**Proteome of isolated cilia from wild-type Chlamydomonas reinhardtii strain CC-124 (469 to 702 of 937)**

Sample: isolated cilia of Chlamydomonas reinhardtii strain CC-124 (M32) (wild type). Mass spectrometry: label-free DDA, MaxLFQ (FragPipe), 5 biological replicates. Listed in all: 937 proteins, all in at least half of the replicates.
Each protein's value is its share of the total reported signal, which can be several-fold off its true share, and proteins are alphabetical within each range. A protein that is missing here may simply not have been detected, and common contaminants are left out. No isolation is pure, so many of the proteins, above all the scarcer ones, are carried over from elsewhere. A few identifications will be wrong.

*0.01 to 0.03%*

| gene name | protein |
| --- | --- |
| ADF1 | Acid-induced Ca transient receptor channel |
| ADH11 | Alcohol dehydrogenase aka Cre11.g476550_4532.1 |
| ALA2 | ATPase aminophospholipid transporter aka Cre12.g536000.t1.2 |
| ANK25 | Heterokaryon incompatibility domain-containing protein |
| ATPVA1 | Vacuolar ATP synthase subunit A aka Cre10.g461050.t1.2 |
| ATX1 | copper chaperone aka Cre09.g392467.t1.1 |
| CAM19 | Calmodulin-like protein |
| CAM8 | Calmodulin-like protein aka Cre03.g150300.t1.2 |
| CDC14 | Cell Division Cycle protein 14 aka Cre02.g105400_4532.1 |
| CDPK5 | Calcium/calmodulin-dependent protein kinase aka Cre01.g009500_4532.1 |
| CGL49 | ARF/SAR superfamily small monomeric GTP binding protein aka Cre12.g487850.t1.2 |
| CHLRE_01g003524v5 | Calmodulin |
| CHLRE_01g004950v5 | Conserved Protein with Putative intracellular protease/amidase domain aka Cre01.g004950.t1.1 |
| CHLRE_01g009850v5 | Uncharacterized protein |
| CHLRE_01g021950v5 | Dynein heavy chain |
| CHLRE_01g029800v5 | Coiled-Coil Protein aka Cre01.g029800.t1.2 |
| CHLRE_01g034500v5 | Uncharacterized protein |
| CHLRE_01g043800v5 | Uncharacterized protein |
| CHLRE_01g054600v5 | TIR domain-containing protein |
| CHLRE_01g055428v5 | EF-hand domain-containing protein |
| CHLRE_02g083600v5 | Obg-like ATPase 1 |
| CHLRE_02g103700v5 | Uncharacterized protein |
| CHLRE_02g103800v5 | TIR domain-containing protein |
| CHLRE_02g107350v5 | AAA+ ATPase domain-containing protein |
| CHLRE_02g110350v5 | C2 domain-containing protein |
| CHLRE_02g112200v5 | Ion transport domain-containing protein |
| CHLRE_03g143887v5 | Arginyl-tRNA Synthetase |
| CHLRE_03g144584v5 | Uncharacterized protein |
| CHLRE_03g146587v5 | Flagellar associated protein |
| CHLRE_03g159350v5 | Nephrocystin 3-like N-terminal domain-containing protein |
| CHLRE_03g166800v5 | PLAT domain-containing protein |
| CHLRE_03g180151v5 | Uncharacterized protein |
| CHLRE_03g198000v5 | Phosphoprotein phosphatase 2C-related aka Cre03.g198000_4532.1 |
| CHLRE_03g199871v5 | Uncharacterized protein |
| CHLRE_04g216000v5 | Uncharacterized protein |
| CHLRE_04g221400v5 | Uncharacterized protein |
| CHLRE_04g222000v5 | Nephrocystin 3-like N-terminal domain-containing protein |
| CHLRE_05g241900v5 | Uncharacterized protein |
| CHLRE_05g242200v5 | EF-hand domain-containing protein |
| CHLRE_06g264050v5 | Ysc84 actin-binding domain-containing protein |
| CHLRE_06g275250v5 | Uncharacterized protein |
| CHLRE_06g278186v5 | TIR domain-containing protein |
| CHLRE_06g291850v5 | Uncharacterized protein |
| CHLRE_06g293900v5 | UBX domain-containing protein |
| CHLRE_06g307200v5 | Negatively light-regulated protein |
| CHLRE_06g308650v5 | Uncharacterized protein |
| CHLRE_06g309951v5 | C-type lectin domain-containing protein |
| CHLRE_07g313850v5 | EF-hand domain-containing protein |
| CHLRE_07g314800v5 | Coiled-Coil Protein |
| CHLRE_07g324350v5 | Uncharacterized protein |
| CHLRE_07g332450v5 | Thiamine pyrimidine synthase |
| CHLRE_07g345150v5 | Alpha-tubulin N-acetyltransferase |
| CHLRE_09g391023v5 | Serine/threonine-protein phosphatase |
| CHLRE_09g400300v5 | Uncharacterized protein |
| CHLRE_09g407600v5 | Conserved TenA familiy member aka Cre09.g407600_4532.1 |
| CHLRE_09g416350v5 | Nucleosome assembly protein aka Cre09.g416350.t1.2 |
| CHLRE_10g419950v5 | SAM domain-containing protein |
| CHLRE_10g424000v5 | Uncharacterized protein |
| CHLRE_10g424600v5 | DUF4476 domain-containing protein |
| CHLRE_10g429100v5 | proline--tRNA ligase |
| CHLRE_10g432770v5 | Uncharacterized protein |
| CHLRE_11g467725v5 | Uncharacterized protein |
| CHLRE_11g475150v5 | Similar to PKD2 aka Cre11.g475150_4532.2 |
| CHLRE_11g479550v5 | Uncharacterized protein |
| CHLRE_12g486208v5 | Found in Cr and Volvox but not strongly conserved elsewhere aka Cre12.g486208_4532.1 |
| CHLRE_12g486800v5 | Uncharacterized protein |
| CHLRE_12g487700v5 | Flagellar associated protein |
| CHLRE_12g489250v5 | Uncharacterized protein |
| CHLRE_12g511350v5 | Uncharacterized protein |
| CHLRE_12g533100v5 | CHRD domain-containing protein |
| CHLRE_12g538950v5 | DC-UbP/UBTD2 N-terminal domain-containing protein |
| CHLRE_12g540050v5 | Cyclic nucleotide-binding domain-containing protein |
| CHLRE_12g541400v5 | Ysc84 actin-binding domain-containing protein |
| CHLRE_12g541600v5 | Ysc84 actin-binding domain-containing protein |
| CHLRE_12g544100v5 | Uncharacterized protein |
| CHLRE_13g562100v5 | Uncharacterized protein |
| CHLRE_13g567500v5 | Uncharacterized protein |
| CHLRE_13g567800v5 | Protein phosphatase 2A regulatory B subunit aka Cre13.g567800.t1.2 |
| CHLRE_13g582650v5 | Mitogen-activated protein kinase |
| CHLRE_14g624450v5 | Guanylate cyclase domain-containing protein |
| CHLRE_14g626466v5 | Protein kinase domain-containing protein |
| CHLRE_14g631900v5 | Similar to Putative Serine Protease aka Cre14.g631900_4532.1 |
| CHLRE_16g656200v5 | Uncharacterized protein |
| CHLRE_16g674550v5 | Cyclic nucleotide-binding domain-containing protein |
| CHLRE_16g678808v5 | Uncharacterized protein |
| CHLRE_16g679700v5 | Uncharacterized protein |
| CHLRE_16g683100v5 | Uncharacterized protein |
| CHLRE_17g700200v5 | Uncharacterized protein |
| CHLRE_17g704850v5 | adenine phosphoribosyltransferase |
| CHLRE_17g724750v5 | EF-hand domain-containing protein |
| CHLRE_17g727550v5 | Uncharacterized protein |
| CHLRE_17g742450v5 | Similar to Glutathione S-Transferase |
| Cre01.g800006_4532.1 | __uncharacterized protein__ |
| Cre03.g800412_4532.1 | __uncharacterized protein__ |
| Cre08.g800955_4532.1 | __uncharacterized protein__ |
| Cre09.g801076_4532.1 | __uncharacterized protein__ |
| Cre16.g801872_4532.1 | __uncharacterized protein__ |
| CYG58 | Adenylate/guanylate cyclase aka Cre01.g030500_4532.1 |
| DHC12 | inner arm dynein heavy chain aka Cre06.g297850_4532.1 |
| DHC3 | Axonemal Inner Arm Dynein Heavy Chain 3 pseudogene aka Cre06.g265950.t1.1 |
| DIC6 | Dynein 1b Intermediate Chain IC1 |
| DPY30 | Subunit of chromatin modifying protein aka Cre06.g279100_4532.1 |
| EIF4A | Eukaryotic initiation factor 4A |
| FA2 | Flagella Abscission 2 aka Cre07.g351150.t1.2 |
| FAP113 | Membrane-associated hydroxyproline-rich glycoprotein 6 |
| FAP14 | Flagellar Associated Protein 14 aka Cre12.g497000.t1.2 |
| FAP150 | Pherophorin-like Flagellar Associated Protein 150 |
| FAP177 | Flagellar Associated Protein 177 aka Cre09.g395769_4532.2 |
| FAP181 | Coiled-Coil Flagellar Associated Protein 181 aka Cre03.g212305.t1.1 |
| FAP185 | Flagellar Associated Protein 185 |
| FAP192 | Flagellar Associated Protein 192 aka Cre10.g440950_4532.1 |
| FAP214 | Flagellar Associated Protein 214 aka Cre16.g685573_4532.1 |
| FAP216 | EF-Hand Flagellar Associated Protein 216 aka Cre12.g497200_4532.1 |
| FAP224 | Flagellar Associated Protein 224 aka Cre06.g298350_4532.1 |
| FAP23 | Cobalamin adenosyltransferase aka Cre01.g005850_4532.1 |
| FAP231 | Flagellar Associated Protein 231 aka Cre02.g105300.t1.1 |
| FAP233 | Flagellar Associated Protein 233 aka Cre09.g393450_4532.1 |
| FAP234 | Flagellar Associated Protein 234 |
| FAP235 | Flagellar Associated Protein 235 |
| FAP254 | Ankyrin Repeat Flagellar Associated Protein 254 aka Cre14.g625500.t2.1 |
| FAP256 | Flagellar Associated Protein 256 aka Cre10.g431150_4532.1 |
| FAP260 | Membrane-associated Flagellar Associated Protein 260 aka Cre17.g708000_4532.1 |
| FAP264 | Flagellar Associated Protein 264 aka Cre10.g438500.t1.2 |
| FAP271 | Flagellar Associated Protein 271 aka Cre12.g486700.t2.1 |
| FAP277 | Flagellar Associated Protein 277 |
| FAP279 | Flagellar Associated Protein 279 aka Cre06.g268650_4532.1 |
| FAP283 | Flagellar Associated Protein 283 |
| FAP296 | Flagella-Associated Protein 296 similar to Importin Alpha |
| FAP308 | Flagellar Associated Protein 308 aka Cre10.g430700.t1.1 |
| FAP311 | Flagellar Associated Protein 311 |
| FAP314 | Flagellar Associated Protein 314 |
| FAP315 | EF-Hand Containing Flagellar Associated Protein 315 |
| FAP327 | Flagellar Associated Protein 327 aka Cre01.g040600_4532.1 |
| FAP329 | Flagellar Asociated Protein 329 aka Cre09.g388850.t1.1 |
| FAP331 | WD-repeat Flagellar Associated Protein 331 aka Cre06.g308000_4532.1 |
| FAP335 | Kinase-like Flagellar Associated Protein 335 |
| FAP337 | WD40-repeat Flagellar Associated Protein 337 |
| FAP341 | Flagellar Associated Protein 341 aka Cre09.g399215.t1.1 |
| FAP345 | Flagellar Associated Protein 345 |
| FAP350 | Leucine-Rich-Repeat Coiled-Coil Flagellar Associated Protein 350 aka Cre03.g205697.t1.1 |
| FAP352 | Flagellar Associated Protein 352 aka Cre13.g607300_4532.1 |
| FAP354 | Rab-like GTP-Binding Flagellar Associated Protein 354 aka Cre09.g390763.t1.1 |
| FAP356 | Flagellar Associated Protein 356 aka Cre08.g384900.t1.2 |
| FAP358 | Flagellar Associated Protein 358 aka Cre12.g493250_4532.1 |
| FAP36 | Flagellar Associated Protein 36 |
| FAP362 | Flagellar Associated Protein 362 aka Cre11.g475600.t1.2 |
| FAP369 | Flagellar Associated Protein 369 |
| FAP370 | Flagellar Associated Protein 370 |
| FAP373 | Flagellar Associated Protein 373 aka Cre12.g542700.t1.2 |
| FAP387 | Flagellar Associated Protein 387 |
| FAP391 | Flagellar Associated Leucine Rich Repeat Protein 391 |
| FAP392 | Flagellar Associated Protein 392 aka Cre14.g627650.t1.1 |
| FAP398 | Flagellar Associated Protein 398 |
| FAP400 | Flagellar Associated Protein 400 aka Cre08.g369250_4532.1 |
| FAP403 | Flagellar Associated Protein 403 aka Cre01.g001800_4532.1 |
| FAP410 | Flagellar Associated Protein 410 aka Cre14.g625550.t1.2 |
| FAP411 | Uncharacterized protein |
| FAP414 | SAP domain-containing protein |
| FAP417 | Flagellar Associated Protein 417 aka Cre10.g429750.t1.1 |
| FAP51 | Flagellar Associated Protein 51 aka Cre02.g077600_4532.1 |
| FAP88 | Flagellar Associated Protein 88 aka Cre17.g718900_4532.1 |
| FBB11 | Flagellar and Basal Body Protein 11 aka Cre08.g359850_4532.1 |
| FBB7 | Flagellar/basal body protein 7 aka Cre03.g143827.t1.1 |
| GLD1 | Glucose-6-phosphate-1-dehydrogenase |
| GLN1 | Glutamine synthetase |
| GST3 | Glutathione S-transferase similar to Prostaglandin-D Synthase aka Cre16.g670973.t1.1 |
| GUA1 | GMP synthetase aka Cre02.g092900_4532.1 |
| IFT43 | Intraflagellar transport protein 43 |
| IPA1 | Importin alpha aka Cre04.g215850_4532.1 |
| LZTFL1 | Leucine Zipper Transcription Factor Like 1 |
| MMP13 | Matrix metalloproteinase aka Cre03.g144564_4532.1 |
| MMP3 | Matrix metalloproteinase aka Cre09.g393700.t1.1 |
| MOT43 | Uncharacterized protein |
| PCK1 | Phosphoenolpyruvate carboxykinase aka Cre02.g141400_4532.1 |
| PDE14 | -3 5-cyclic-nucleotide phosphodiesterase aka Cre07.g342350_4532.1 |
| PGM17 | Putative phosphoglycerate mutase aka Cre03.g165900_4532.1 |
| PHC1 | Pherophorin-chlamydomonas homolog 1 |
| PHC23 | Pherophorin-chlamydomonas homolog 23 |
| PHC31 | Pherophorin-chlamydomonas homolog 31 |
| PHC38 | Pherophorin-chlamydomonas homolog 38 |
| PHC43 | Pherophorin-chlamydomonas homolog 43 |
| PP2A1 | __uncharacterized protein__ aka Cre01.g055420_4532.1 |
| ppa2 | Soluble inorganic pyrophosphatase 2 |
| PPR5 | PentatricoPeptide Repeat protein 5 aka Cre01.g068012.t1.1 |
| PTP1 | Protein tyrosine phosphatase 1 aka Cre07.g325724.t1.1 |
| RAB23 | Small Rab-related GTPase aka Cre06.g262850_4532.1 |
| RLI1 | Fe-S ABC transporter aka Cre09.g409350.t1.2 |
| RPI1 | Ribose-5-phosphate isomerase aka Cre03.g187450_4532.1 |
| RPL14 | Cytosolic 80S ribosomal protein L14 aka Cre17.g701200_4532.1 |
| SBD1 | Selenium binding protein aka Cre03.g166050.t1.2 |
| SKP1 | E3 ubiquitin ligase aka Cre12.g501200.t1.2 |
| SMY2 | Sphingomyelin phosphodiesterase/sphingomylinase aka Cre10.g452900.t1.2 |
| SPS1 | Spermine synthase aka Cre06.g251500_4532.1 |
| TCTEX1 | Flagellar inner arm dynein light chain Tctex1 aka Cre01.g004250_4532.1 |
| TSG1 | Glycyl-tRNA synthetase aka Cre05.g233800.t1.2 |
| TSN1 | Aspartyl-tRNA synthetase |
| TSS2 | Seryl-tRNA(Sec) synthetase aka Cre03.g189400.t1.2 |
| UAP56 | Exon junction complex component UAP56 DEAD/DEAH box helicase homolog aka Cre17.g719000_4532.1 |
| UBC11 | E2 Ubiquitin conjugating enzyme |
| UGD2 | UDP-glucose dehydrogenase aka Cre06.g278185.t1.1 |
| UGP1 | UDP-glucose pyrophosphorylase aka Cre04.g229700.t1.2 |
| UXS1 | UDP-glucuronic acid decarboxylase for UDP-Xylose synthesis aka Cre03.g169400.t1.2 |
| YPTC6 | Ras-related protein YPTC6 |

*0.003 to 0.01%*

| gene | name |
| --- | --- |
| BBS1 | Bardet-Biedl syndrome-1 associated protein |
| BBS5 | Bardet-Biedl syndrome-5 associated protein aka Cre06.g267550.t1.2 |
| BBS8 | Bardet Biedl Syndrome-8 associated protein aka Cre16.g666500.t1.2 |
| CHLRE_03g185150v5 | Uncharacterized protein |
| CHLRE_06g270800v5 | Uncharacterized protein |
| CHLRE_06g305251v5 | Uncharacterized protein |
| CHLRE_06g306700v5 | EF-hand domain-containing protein |
| CHLRE_07g326900v5 | Flagellar associated protein |
| CHLRE_07g354850v5 | Uncharacterized protein |
| CHLRE_10g458700v5 | Uncharacterized protein |
| CHLRE_10g463026v5 | Large protein with small region (p-loop?) Similar to kinesin (peptide is unique) |
| CHLRE_11g467611v5 | Uncharacterized protein |
| CHLRE_12g486650v5 | Uncharacterized protein |
| CHLRE_14g614300v5 | Inosine-5'-monophosphate dehydrogenase |
| CHLRE_14g623350v5 | Uncharacterized protein |
| CHLRE_16g679800v5 | Dienelactone hydrolase domain-containing protein |
| CHLRE_16g696050v5 | Flagellar associated protein |
| CHLRE_17g698903v5 | PAS domain-containing protein |
| EFH11 | EF-hand Calcium binding protein |
| FAP151 | Soluble ABC-F domain containing protein aka Cre11.g467781.t1.1 |
| FAP284 | Flagellar Associated Protein 284 aka Cre10.g432050.t1.2 |
| FAP344 | Flagellar Associated Protein 344 aka Cre08.g358564_4532.1 |
| FAP401 | Putative Flagellar Associated Protein 401 aka Cre12.g529700.t1.2 |
| FAP79 | Ankyrin Repeat Flagellar Associated Protein 79 |
| MDAR1 | monodehydroascorbate reductase aka Cre17.g712100_4532.1 |
| OASTL4 | O-acetylserine (Thiol)-lyase/cysteine synthase or Cysteine Synthase aka Cre16.g685550_4532.1 |
| ODA10 | Outer Arm Dynein assembly factor ODA10 aka Cre08.g361200_4532.1 |
| SNAPA1 | Alpha-SNAP SNARE complex protein aka Cre02.g099150.t1.2 |
| SSA4 | cilia-sensing structure and/or assembly |
| THB11 | Truncated hemoglobin aka Cre16.g662750.t1.2 |
| WNK1 | WNK protein kinase aka Cre17.g700133_4532.1 |